# Rattus norvegicus Pleckstrin homology domain containing A7 (Plekha7)

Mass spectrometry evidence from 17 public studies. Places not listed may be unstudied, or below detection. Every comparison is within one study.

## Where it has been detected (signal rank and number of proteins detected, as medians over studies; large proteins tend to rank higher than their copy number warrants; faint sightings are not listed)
  ependymal cells; #220 of 1100 (1 study)
  primitive heart tube; #1300 of 7100 (1 study)
  trigeminal ganglion; #1200 of 4800 (1 study)
  atrial cardiomyocytes; #1500 of 4400 (1 study)
  kidney; #1800 of 6500 (2 studies, 1600 to 2000)
  submandibular gland; #1700 of 4700 (1 study)
  kidney tubules; #2300 of 5900 (1 study)
  heart primordium; #3000 of 7200 (1 study)
  liver; #2600 of 4100 (1 study)
  glomerulus; #3300 of 6200 (1 study)
  medial prefrontal cortex; #3000 of 4500 (1 study)
  cerebellum molecular layer; #3500 of 5100 (1 study)
  neurointermediate lobe of pituitary; #4400 of 7300 (2 studies, 4300 to 4500)
  bone marrow mesenchymal stromal cells; #4500 of 7300 (1 study)
  INS-1E cells; #6300 of 10000 (1 study)

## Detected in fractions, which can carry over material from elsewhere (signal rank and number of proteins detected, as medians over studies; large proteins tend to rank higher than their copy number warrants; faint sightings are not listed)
  INS-1E cells, nucleus; #1700 of 9300 (1 study)

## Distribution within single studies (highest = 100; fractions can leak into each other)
  kidney 100, testis 20, lung 14
  fractions of INS-1E cells: nucleus 100, whole 7, cytoplasm 6, membranes 2

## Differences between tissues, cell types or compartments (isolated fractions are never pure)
  synaptic vesicle fraction vs synaptosome fraction [Rattus norvegicus brain]: quantified only in Synaptic vesicles (n=3)
  nucleus vs total lysate [Rattus norvegicus INS-1E cells]: 14× higher (n=3)
  tubules vs glomeruli, after ex vivo perifusion [Rattus norvegicus]: 2.2× higher (n=3)
  lung vs kidney [Rattus norvegicus]: 7.8× lower (n=4)
  testis vs kidney [Rattus norvegicus]: 4.5× lower (n=4)

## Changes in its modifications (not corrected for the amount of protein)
  S460 phosphorylation (A0A0G2K6Z8): hyperosmotic stress vs untreated [differentiated rat L6 myotubes]: 4.3× higher (n=3)
  S469 phosphorylation (A0A0G2K6Z8): hyperosmotic stress vs untreated [differentiated rat L6 myotubes]: 2.2× higher (n=3)
  S528 phosphorylation (A0A0G2K6Z8): hyperosmotic stress vs untreated [differentiated rat L6 myotubes]: 5× higher (n=3)
  S791 phosphorylation (A0A0G2K6Z8): hyperosmotic stress vs untreated [differentiated rat L6 myotubes]: 2.3× higher (n=3)
  S827 and/or S831 phosphorylation (A0A0G2K6Z8): hyperosmotic stress vs untreated [differentiated rat L6 myotubes]: 2.5× higher (n=3)